Title: Proteins in serum-free conditioned medium of human HTB94 chondrosarcoma cells (control siRNA) [1-273 of 4382]

HTB94 (also called SW1353) is a human chondrosarcoma cell line often used as a model of chondrocyte-like cells. These cells were transfected with a non-targeting control siRNA and then kept for a day in serum-free medium, and the proteins released into that medium were analysed. They served as the control for a study of the membrane metalloproteinase ADAM15.

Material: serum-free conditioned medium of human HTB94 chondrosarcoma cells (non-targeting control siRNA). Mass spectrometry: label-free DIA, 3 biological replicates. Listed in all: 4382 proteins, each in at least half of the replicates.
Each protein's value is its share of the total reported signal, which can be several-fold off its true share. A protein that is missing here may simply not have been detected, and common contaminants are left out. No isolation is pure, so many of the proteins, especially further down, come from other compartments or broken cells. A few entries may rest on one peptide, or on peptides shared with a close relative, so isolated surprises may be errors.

Gene	Accession	Protein name	Abundance (%)	Usual location
SPARC	P09486	SPARC	3.5	secreted and extracellular space
H2AC21	Q8IUE6	Histone H2A type 2-B	1.9	nucleus and chromosome
PPIA	P62937	Peptidyl-prolyl cis-trans isomerase A	1.8	cytoplasm and secreted
VIM	P08670	Vimentin	1.7	cytoplasm and cytoskeleton
H4C1	P62805	Histone H4	1.3	nucleus and chromosome
FN1	P02751	Fibronectin	1.3	secreted and extracellular space
ACTG1	P63261	Actin, cytoplasmic 2	1.3	cytoplasm and cytoskeleton
COL1A1	P02452	Collagen alpha-1(I) chain	1.3	secreted and extracellular space
H2BC12/H2BC5/H2BC4/…	O60814	Histone H2B type 1-K	1.1	nucleus and chromosome
MIF	P14174	Macrophage migration inhibitory factor	1.1	secreted and cytoplasm
CST3	P01034	Cystatin-C	0.99	secreted
PFN1	P07737	Profilin-1	0.97	cytoplasm and cytoskeleton
HSP90AB1	P08238	Heat shock protein HSP 90-beta	0.91	cytoplasm and melanosome
ENO1	P06733	Alpha-enolase	0.88	cytoplasm and cell membrane
YWHAE	P62258	14-3-3 protein epsilon	0.86	nucleus and cytoplasm
LGALS3BP	Q08380	Galectin-3-binding protein	0.85	secreted and extracellular space
HSPA8	P11142	Heat shock cognate 71 kDa protein	0.81	cytoplasm and melanosome
RPS27A	P62979	Ubiquitin-ribosomal protein eS31 fusion protein	0.78	cytoplasm and nucleus
H3-7	Q5TEC6	Histone H3-7	0.72	nucleus and chromosome
TPI1	P60174	Triosephosphate isomerase	0.69	cytoplasm
QSOX1	O00391	Sulfhydryl oxidase 1	0.69	Golgi and secreted
LGALS1	P09382	Galectin-1	0.69	secreted and extracellular space
H1-4	P10412	Histone H1.4	0.67	nucleus and chromosome
CLEC11A	Q9Y240	C-type lectin domain family 11 member A	0.66	cytoplasm and secreted
YWHAZ	P63104	14-3-3 protein zeta/delta	0.65	cytoplasm and melanosome
H2AC20/H2AC18	Q16777	Histone H2A type 2-C	0.64	nucleus and chromosome
CFL1	P23528	Cofilin-1	0.63	nucleus and cytoplasm
PKM	P14618	Pyruvate kinase PKM	0.63	cytoplasm and nucleus
GAPDH	P04406	Glyceraldehyde-3-phosphate dehydrogenase	0.62	cytoplasm and cytosol
CPA4	Q9UI42	Carboxypeptidase A4	0.58	secreted
MMP2	P08253	72 kDa type IV collagenase	0.56	secreted and extracellular space
ALDOA	P04075	Fructose-bisphosphate aldolase A	0.54	cytoplasm and myofibril
LDHA	P00338	L-lactate dehydrogenase A chain	0.54	cytoplasm
CLSTN1	O94985	Calsyntenin-1	0.51	postsynaptic cell membrane and endoplasmic reticulum
B2M	P61769	Beta-2-microglobulin	0.51	secreted and cell surface
PRDX1	Q06830	Peroxiredoxin-1	0.5	cytoplasm and melanosome
TIMP1	P01033	Metalloproteinase inhibitor 1	0.5	secreted
TXN	P10599	Thioredoxin	0.49	nucleus and cytoplasm
EEF1A2	Q05639	Elongation factor 1-alpha 2	0.49	endoplasmic reticulum
GIT2	Q14161	ARF GTPase-activating protein GIT2	0.49	
SERPINE1	P05121	Plasminogen activator inhibitor 1	0.48	secreted
PGAM1	P18669	Phosphoglycerate mutase 1	0.48	
NME2	P22392	Nucleoside diphosphate kinase B	0.48	cytoplasm and cell projection
THBS1	P07996	Thrombospondin-1	0.47	secreted and cell surface
CTSD	P07339	Cathepsin D	0.46	lysosome and melanosome
MSN	P26038	Moesin	0.45	cell membrane and cytoplasm
ACTN4	O43707	Alpha-actinin-4	0.44	nucleus and cytoplasm
ACTB	P60709	Actin, cytoplasmic 1	0.43	cytoplasm and cytoskeleton
HSPE1	P61604	10 kDa heat shock protein, mitochondrial	0.42	mitochondrion
CTSB	P07858	Cathepsin B	0.4	lysosome and melanosome
EEF1A1/EEF1A1P5	P68104	Elongation factor 1-alpha 1	0.4	cytoplasm and nucleus
LDHB	P07195	L-lactate dehydrogenase B chain	0.38	cytoplasm and mitochondrion
NPC2	P61916	NPC intracellular cholesterol transporter 2	0.38	secreted and endoplasmic reticulum
TPM4	P67936	Tropomyosin alpha-4 chain	0.36	cytoplasm and cytoskeleton
TNC	P24821	Tenascin	0.36	secreted and extracellular space
IGFBP7	Q16270	Insulin-like growth factor-binding protein 7	0.36	secreted
NPM1	P06748	Nucleophosmin	0.35	nucleus and nucleolus
PGK1	P00558	Phosphoglycerate kinase 1	0.35	cytoplasm and cytosol
HNRNPA2B1	P22626	Heterogeneous nuclear ribonucleoproteins A2/B1	0.34	nucleus and nucleoplasm
CALM1/CALM2/CALM3	P0DP23	Calmodulin-1	0.34	cytoplasm and cytoskeleton
CLU	P10909	Clusterin	0.32	secreted and cytoplasm
AGRN	O00468	Agrin	0.32	secreted and extracellular space
MDH2	P40926	Malate dehydrogenase, mitochondrial	0.32	mitochondrion
LCP1	P13796	Plastin-2	0.32	cytoplasm and cytoskeleton
TMSB4X	P62328	Thymosin beta-4	0.31	cytoplasm and cytoskeleton
ACTA2/ACTC1/ACTA1	P62736	Actin, aortic smooth muscle	0.3	cytoplasm and cytoskeleton
TIMP2	P16035	Metalloproteinase inhibitor 2	0.29	secreted
EEF2	P13639	Elongation factor 2	0.29	cytoplasm and nucleus
NUCB1	Q02818	Nucleobindin-1	0.28	Golgi and cytoplasm
TKT	P29401	Transketolase	0.27	
AZGP1	P25311	Zinc-alpha-2-glycoprotein	0.26	secreted
S100A6	P06703	Protein S100-A6	0.26	nucleus and cytoplasm
YWHAG	P61981	14-3-3 protein gamma	0.25	cytoplasm and cytosol
GPI	P06744	Glucose-6-phosphate isomerase	0.25	cytoplasm and secreted
APP	P05067	Amyloid-beta precursor protein	0.25	cell membrane and membrane
PSAP	P07602	Prosaposin	0.25	lysosome and secreted
HSP90AA1	P07900	Heat shock protein HSP 90-alpha	0.24	nucleus and cytoplasm
HNRNPA1	P09651	Heterogeneous nuclear ribonucleoprotein A1	0.24	nucleus and cytoplasm
TKTL2	Q9H0I9	Transketolase-like protein 2	0.24	
HMGB1	P09429	High mobility group protein B1	0.23	nucleus and chromosome
PSMC2	P35998	26S proteasome regulatory subunit 7	0.23	cytoplasm
SEMA7A	O75326	Semaphorin-7A	0.22	cell membrane
PLOD3	O60568	Multifunctional procollagen lysine hydroxylase and glycosyltransferase LH3	0.22	rough endoplasmic reticulum and endoplasmic reticulum
CTSL	P07711	Procathepsin L	0.22	lysosome and apical cell membrane
AXL	P30530	Tyrosine-protein kinase receptor UFO	0.21	cell membrane
GDI2	P50395	Rab GDP dissociation inhibitor beta	0.2	cytoplasm and membrane
TUBA1C	Q9BQE3	Tubulin alpha-1C chain	0.19	cytoplasm and cytoskeleton
RPSA	P08865	Small ribosomal subunit protein uS2	0.19	cell membrane and cytoplasm
H3C1/H3-3A/H3C15	P68431	Histone H3.1	0.19	nucleus and chromosome
PRSS23	O95084	Serine protease 23	0.19	secreted
TUBB	P07437	Tubulin beta chain	0.18	cytoplasm and cytoskeleton
CDH2	P19022	Cadherin-2	0.18	cell membrane and sarcolemma
NME1	P15531	Nucleoside diphosphate kinase A	0.18	cytoplasm and nucleus
NCL	P19338	Nucleolin	0.18	nucleus and nucleolus
CUTA	O60888	Protein CutA	0.18	
HNRNPD	Q14103	Heterogeneous nuclear ribonucleoprotein D0	0.18	nucleus and cytoplasm
C1QBP	Q07021	Complement component 1 Q subcomponent-binding protein, mitochondrial	0.18	mitochondrion and nucleus
RPLP1	P05386	Large ribosomal subunit protein P1	0.17	
EFEMP1	Q12805	EGF-containing fibulin-like extracellular matrix protein 1	0.17	secreted and extracellular space
HSPB1	P04792	Heat shock protein beta-1	0.17	cytoplasm and nucleus
PTMS	P20962	Parathymosin	0.16	
PRDX3	P30048	Thioredoxin-dependent peroxide reductase, mitochondrial	0.16	mitochondrion and cytoplasm
SOD1	P00441	Superoxide dismutase [Cu-Zn]	0.16	cytoplasm and nucleus
EIF4A1	P60842	Eukaryotic initiation factor 4A-I	0.15	cytoplasm and perinuclear region
H2BC26	Q8N257	Histone H2B type 3-B	0.15	nucleus and chromosome
TAGLN2	P37802	Transgelin-2	0.15	
GPC1	P35052	Glypican-1	0.15	cell membrane and endosome
EEF1G	P26641	Elongation factor 1-gamma	0.14	
VCL	P18206	Vinculin	0.14	cell membrane and cell junction
YWHAQ	P27348	14-3-3 protein theta	0.14	cytoplasm
GSTO1	P78417	Glutathione S-transferase omega-1	0.14	cytoplasm and cytosol
RAN	P62826	GTP-binding nuclear protein Ran	0.13	nucleus and cytoplasm
TGFB1	P01137	Transforming growth factor beta-1 proprotein	0.13	secreted and extracellular space
UBE2N	P61088	Ubiquitin-conjugating enzyme E2 N	0.13	nucleus and cytoplasm
FLNA	P21333	Filamin-A	0.13	cytoplasm and cell cortex
MYL6	P60660	Myosin light polypeptide 6	0.13	
AKR1B1	P15121	Aldo-keto reductase family 1 member B1	0.13	cytoplasm
FSCN1	Q16658	Fascin	0.13	cytoplasm and cytosol
RACK1	P63244	Small ribosomal subunit protein RACK1	0.13	cell membrane and cytoplasm
PROCR	Q9UNN8	Endothelial protein C receptor	0.12	membrane
LMNA	P02545	Prelamin-A/C	0.12	nucleus and nucleoplasm
DBI	P07108	Acyl-CoA-binding protein	0.12	endoplasmic reticulum and Golgi
TUBB4B	P68371	Tubulin beta-4B chain	0.12	cytoplasm and cytoskeleton
HSPG2	P98160	Basement membrane-specific heparan sulfate proteoglycan core protein	0.11	secreted and extracellular space
FAM3C	Q92520	Protein FAM3C	0.11	secreted and cytoplasmic vesicle
MDH1	P40925	Malate dehydrogenase, cytoplasmic	0.11	cytoplasm and cytosol
DAG1	Q14118	Dystroglycan 1	0.11	secreted and extracellular space
ECM1	Q16610	Extracellular matrix protein 1	0.11	secreted and extracellular space
HNRNPK	P61978	Heterogeneous nuclear ribonucleoprotein K	0.11	cytoplasm and nucleus
GRN	P28799	Progranulin	0.11	secreted and lysosome
FLNC	Q14315	Filamin-C	0.11	cytoplasm and membrane
GLO1	Q04760	Lactoylglutathione lyase	0.11	
STC2	O76061	Stanniocalcin-2	0.11	secreted
PA2G4	Q9UQ80	Proliferation-associated protein 2G4	0.11	cytoplasm and nucleus
PCOLCE	Q15113	Procollagen C-endopeptidase enhancer 1	0.11	secreted
YWHAB	P31946	14-3-3 protein beta/alpha	0.11	cytoplasm and melanosome
HSPA9	P38646	Stress-70 protein, mitochondrial	0.11	mitochondrion and nucleus
CAP1	Q01518	Adenylyl cyclase-associated protein 1	0.11	cell membrane
ADAM10	O14672	Disintegrin and metalloproteinase domain-containing protein 10	0.11	cell membrane and Golgi
ARHGDIA	P52565	Rho GDP-dissociation inhibitor 1	0.11	cytoplasm
TALDO1	P37837	Transaldolase	0.11	nucleus and cytoplasm
CYCS	P99999	Cytochrome c	0.1	mitochondrion
PPIB	P23284	Peptidyl-prolyl cis-trans isomerase B	0.1	virion and endoplasmic reticulum
SH3BGRL3	Q9H299	SH3 domain-binding glutamic acid-rich-like protein 3	0.1	cytoplasm and cytosol
VEGFA	P15692	Vascular endothelial growth factor A, long form	0.1	cytoplasm and nucleus
PTMA	P06454	Prothymosin alpha	0.1	nucleus
PGD	P52209	6-phosphogluconate dehydrogenase, decarboxylating	0.1	cytoplasm
ANP32B	Q92688	Acidic leucine-rich nuclear phosphoprotein 32 family member B	0.1	nucleus and cytoplasm
CCN1	O00622	CCN family member 1	0.1	secreted
SRPX	P78539	Sushi repeat-containing protein SRPX	0.1	cell surface
RPLP2	P05387	Large ribosomal subunit protein P2	0.1	
RPS12	P25398	Small ribosomal subunit protein eS12	0.1	cytoplasm and nucleus
PARK7	Q99497	Parkinson disease protein 7	0.1	cell membrane and cytoplasm
NRP1	O14786	Neuropilin-1	0.1	secreted and mitochondrion
TPP1	O14773	Tripeptidyl-peptidase 1	0.1	lysosome and melanosome
EIF6	P56537	Eukaryotic translation initiation factor 6	0.1	cytoplasm and nucleus
SET	Q01105	Protein SET	0.1	cytoplasm and cytosol
S100A11	P31949	Protein S100-A11	0.1	cytoplasm and nucleus
DUT	P33316	Deoxyuridine 5'-triphosphate nucleotidohydrolase, mitochondrial	0.099	nucleus and mitochondrion
LUM	P51884	Lumican	0.099	secreted and extracellular space
TPT1	P13693	Translationally-controlled tumor protein	0.096	cytoplasm
RPL5	P46777	Large ribosomal subunit protein uL18	0.096	cytoplasm and nucleus
NAP1L1	P55209	Nucleosome assembly protein 1-like 1	0.096	nucleus and melanosome
RPS6	P62753	Small ribosomal subunit protein eS6	0.096	cytoplasm and nucleus
AKR1A1	P14550	Aldo-keto reductase family 1 member A1	0.095	cytoplasm and cytosol
PLOD1	Q02809	Procollagen-lysine,2-oxoglutarate 5-dioxygenase 1	0.095	rough endoplasmic reticulum membrane
HNRNPC	P07910	Heterogeneous nuclear ribonucleoproteins C1/C2	0.095	nucleus
WDR1	O75083	WD repeat-containing protein 1	0.094	cytoplasm and cytoskeleton
FKBP1A	P62942	Peptidyl-prolyl cis-trans isomerase FKBP1A	0.094	cytoplasm and cytosol
RPS21	P63220	Small ribosomal subunit protein eS21	0.092	cytoplasm and cytosol
CLTC	Q00610	Clathrin heavy chain 1	0.092	cytoplasmic vesicle membrane and membrane
STIP1	P31948	Stress-induced-phosphoprotein 1	0.091	cytoplasm and nucleus
PEBP1	P30086	Phosphatidylethanolamine-binding protein 1	0.09	cytoplasm
GSTP1	P09211	Glutathione S-transferase P	0.089	cytoplasm and mitochondrion
DDX39B	Q13838	Spliceosome RNA helicase DDX39B	0.089	nucleus and cytoplasm
HEXB	P07686	Beta-hexosaminidase subunit beta	0.088	lysosome and cytoplasmic vesicle
APEX1	P27695	DNA repair nuclease/redox regulator APEX1	0.088	nucleus and nucleolus
PPA1	Q15181	Inorganic pyrophosphatase	0.088	cytoplasm
NID1	P14543	Nidogen-1	0.088	secreted and extracellular space
SERBP1	Q8NC51	SERPINE1 mRNA-binding protein 1	0.088	cytoplasm and nucleus
PSMA1	P25786	Proteasome subunit alpha type-1	0.088	cytoplasm and nucleus
PSAT1	Q9Y617	Phosphoserine aminotransferase	0.087	
SNRPGP15/SNRPG	A8MWD9	Putative small nuclear ribonucleoprotein G-like protein 15	0.085	nucleus
RPL27A	P46776	Large ribosomal subunit protein uL15	0.085	cytoplasm
IDH1	O75874	Isocitrate dehydrogenase [NADP] cytoplasmic	0.085	cytoplasm and cytosol
EIF5A	P63241	Eukaryotic translation initiation factor 5A-1	0.084	cytoplasm and nucleus
TPM1	P09493	Tropomyosin alpha-1 chain	0.084	cytoplasm and cytoskeleton
PCBP1	Q15365	Poly(rC)-binding protein 1	0.084	nucleus and cytoplasm
HSPA1L	P34931	Heat shock 70 kDa protein 1-like	0.084	
ILF3	Q12906	Interleukin enhancer-binding factor 3	0.083	nucleus and nucleolus
PTBP1	P26599	Polypyrimidine tract-binding protein 1	0.081	nucleus
ACTN1	P12814	Alpha-actinin-1	0.081	cytoplasm and cytoskeleton
COL6A3	P12111	Collagen alpha-3(VI) chain	0.08	secreted and extracellular space
PRDX6	P30041	Peroxiredoxin-6	0.079	cytoplasm and lysosome
ENO2	P09104	Gamma-enolase	0.079	cytoplasm and cell membrane
ERH	P84090	Enhancer of rudimentary homolog	0.079	nucleus
FLNB	O75369	Filamin-B	0.078	cytoplasm and cell cortex
UBE2V2	Q15819	Ubiquitin-conjugating enzyme E2 variant 2	0.078	
RPS8	P62241	Small ribosomal subunit protein eS8	0.078	cytoplasm and membrane
CORO1C	Q9ULV4	Coronin-1C	0.078	cell membrane and cell projection
DLD	P09622	Dihydrolipoyl dehydrogenase, mitochondrial	0.077	mitochondrion and nucleus
GARS1	P41250	Glycine--tRNA ligase	0.077	cytoplasm and cell projection
TPM3	P06753	Tropomyosin alpha-3 chain	0.077	cytoplasm and cytoskeleton
GDF15	Q99988	Growth/differentiation factor 15	0.077	secreted
TBCA	O75347	Tubulin-specific chaperone A	0.077	cytoplasm and cytoskeleton
ADAM9	Q13443	Disintegrin and metalloproteinase domain-containing protein 9	0.077	cell membrane and secreted
TUBA4A	P68366	Tubulin alpha-4A chain	0.076	cytoplasm and cytoskeleton
HSPA1A/HSPA1B	P0DMV8	Heat shock 70 kDa protein 1A	0.076	cytoplasm and nucleus
CLIC1	O00299	Chloride intracellular channel protein 1	0.076	nucleus and cytoplasm
SRGN	P10124	Serglycin	0.075	cytoplasmic granule and cytolytic granule
COL4A2	P08572	Collagen alpha-2(IV) chain	0.075	secreted and extracellular space
PSMA6	P60900	Proteasome subunit alpha type-6	0.074	cytoplasm and nucleus
PSPH	P78330	Phosphoserine phosphatase	0.073	cytoplasm and cytosol
SUMO2	P61956	Small ubiquitin-related modifier 2	0.073	nucleus and pml body
RPL12	P30050	Large ribosomal subunit protein uL11	0.073	cytoplasm
TXNRD1	Q16881	Thioredoxin reductase 1, cytoplasmic	0.073	cytoplasm and nucleus
SDC1	P18827	Syndecan-1	0.072	membrane and secreted
RPLP0	P05388	Large ribosomal subunit protein uL10	0.071	nucleus and cytoplasm
RBBP7	Q16576	Histone-binding protein RBBP7	0.071	nucleus
HPRT1	P00492	Hypoxanthine-guanine phosphoribosyltransferase	0.071	cytoplasm
PSME1	Q06323	Proteasome activator complex subunit 1	0.07	
CSF1	P09603	Macrophage colony-stimulating factor 1	0.07	cell membrane and secreted
GGH	Q92820	Gamma-glutamyl hydrolase	0.069	secreted and extracellular space
DDT	P30046	D-dopachrome decarboxylase	0.069	cytoplasm
PCNA	P12004	Proliferating cell nuclear antigen	0.067	nucleus
PSMA4	P25789	Proteasome subunit alpha type-4	0.067	cytoplasm and nucleus
CAPZB	P47756	F-actin-capping protein subunit beta	0.067	cytoplasm and cytoskeleton
NUTF2	P61970	Nuclear transport factor 2	0.067	cytoplasm and cytosol
CGB1/CGB3/CGB7/…	A6NKQ9	Choriogonadotropin subunit beta variant 1	0.066	secreted
CDC37	Q16543	Hsp90 co-chaperone Cdc37	0.065	cytoplasm
PRNP	P04156	Major prion protein	0.065	cell membrane and Golgi
RPS9	P46781	Small ribosomal subunit protein uS4	0.064	cytoplasm and nucleus
HSPA4	P34932	Heat shock 70 kDa protein 4	0.064	cytoplasm
COTL1	Q14019	Coactosin-like protein	0.064	cytoplasm and cytoskeleton
ASPH	Q12797	Aspartyl/asparaginyl beta-hydroxylase	0.064	endoplasmic reticulum and sarcoplasmic reticulum membrane
RPL27	P61353	Large ribosomal subunit protein eL27	0.064	cytoplasm and cytosol
PSMB6	P28072	Proteasome subunit beta type-6	0.064	cytoplasm and nucleus
NACA	E9PAV3	Nascent polypeptide-associated complex subunit alpha, muscle-specific form	0.063	cytoplasm and nucleus
CBR1	P16152	Carbonyl reductase [NADPH] 1	0.063	cytoplasm
CCT8	P50990	T-complex protein 1 subunit theta	0.063	cytoplasm and cytoskeleton
COL5A1	P20908	Collagen alpha-1(V) chain	0.063	secreted and extracellular space
AK2	P54819	Adenylate kinase 2, mitochondrial	0.063	mitochondrion
VAPA	Q9P0L0	Vesicle-associated membrane protein-associated protein A	0.063	endoplasmic reticulum and cell membrane
TXNDC17	Q9BRA2	Thioredoxin domain-containing protein 17	0.061	cytoplasm
CCT3	P49368	T-complex protein 1 subunit gamma	0.061	cytoplasm
HSPA6	P17066	Heat shock 70 kDa protein 6	0.061	
CD109	Q6YHK3	CD109 antigen	0.061	cell membrane
CD44	P16070	CD44 antigen	0.06	cell membrane and cell projection
EEF1B2	P24534	Elongation factor 1-beta	0.06	
MMP14	P50281	Matrix metalloproteinase-14	0.06	cell membrane and melanosome
HNRNPR	O43390	Heterogeneous nuclear ribonucleoprotein R	0.06	nucleus and microsome
CSPG4	Q6UVK1	Chondroitin sulfate proteoglycan 4	0.06	cell membrane and apical cell membrane
GOT1	P17174	Aspartate aminotransferase, cytoplasmic	0.06	cytoplasm
PRDX5	P30044	Peroxiredoxin-5, mitochondrial	0.059	mitochondrion and cytoplasm
KPNB1	Q14974	Importin subunit beta-1	0.059	cytoplasm and nucleus
UBE2D3/UBE2D2	P61077	Ubiquitin-conjugating enzyme E2 D3	0.059	cell membrane and endosome membrane
U2AF2	P26368	Splicing factor U2AF 65 kDa subunit	0.059	nucleus
CALR	P27797	Calreticulin	0.059	endoplasmic reticulum and cytoplasm
RPS28	P62857	Small ribosomal subunit protein eS28	0.059	cytoplasm and cytosol
PGLS	O95336	6-phosphogluconolactonase	0.059	cytoplasm
MYH9	P35579	Myosin-9	0.058	cytoplasm and cytoskeleton
TGFB2	P61812	Transforming growth factor beta-2 proprotein	0.057	secreted and extracellular space
HSPA5	P11021	Endoplasmic reticulum chaperone BiP	0.057	endoplasmic reticulum and melanosome
PSMB1	P20618	Proteasome subunit beta type-1	0.057	cytoplasm and nucleus
VASN	Q6EMK4	Vasorin	0.057	membrane and secreted
RPS26	P62854	Small ribosomal subunit protein eS26	0.057	cytoplasm and cytosol
SRSF1	Q07955	Serine/arginine-rich splicing factor 1	0.057	cytoplasm and nucleus
DNASE2	O00115	Deoxyribonuclease-2-alpha	0.056	lysosome
FABP5	Q01469	Fatty acid-binding protein 5	0.056	cytoplasm and nucleus
FUCA2	Q9BTY2	Plasma alpha-L-fucosidase	0.056	secreted
YBX1	P67809	Y-box-binding protein 1	0.056	cytoplasm and nucleus
L1CAM	P32004	Neural cell adhesion molecule L1	0.055	cell membrane and cell projection
LOXL2	Q9Y4K0	Lysyl oxidase homolog 2	0.055	secreted and extracellular space

Secreted extracellular matrix and matrix-remodelling proteins rank high, including SPARC, fibronectin, collagen I, MMP2, TIMP1 and thrombospondin-1. Histones, glycolytic enzymes and chaperones are also abundant. Their presence shows that conditioned medium collects intracellular proteins released from dying or damaged cells as well as truly secreted ones.